Equus caballus A0A3Q2H7D5, Nudix hydrolase domain-containing protein

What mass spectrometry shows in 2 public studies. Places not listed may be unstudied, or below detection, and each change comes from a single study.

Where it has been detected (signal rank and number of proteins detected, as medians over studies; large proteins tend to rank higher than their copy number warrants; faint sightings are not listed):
common digital extensor tendon  rank 1000 of 3800 (1 study)
superficial digital flexor tendon  rank 1400 of 4600 (1 study)
deep digital flexor tendon  rank 1500 of 3900 (1 study)
left atrium  rank 1800 of 3100 (1 study)
left ventricle  rank 1700 of 2700 (1 study)

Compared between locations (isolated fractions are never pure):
Equus caballus; superficial digital flexor tendon vs common digital extensor tendon: 1.6x lower (n=19)